== Dmel\CG14419 – RH61722p, Drosophila melanogaster [Q9W4V3] ==

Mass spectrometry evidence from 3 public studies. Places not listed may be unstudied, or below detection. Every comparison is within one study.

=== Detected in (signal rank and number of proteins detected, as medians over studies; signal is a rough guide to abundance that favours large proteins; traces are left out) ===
- prepupa [rank 1500 of 6900 (1 study)]
- head [rank 3700 of 5300 (1 study)]

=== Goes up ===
- heterozygous dilp1 mutation vs mtDNA mutator alone — whole third instar Drosophila melanogaster larvae — 1.7x (n=4)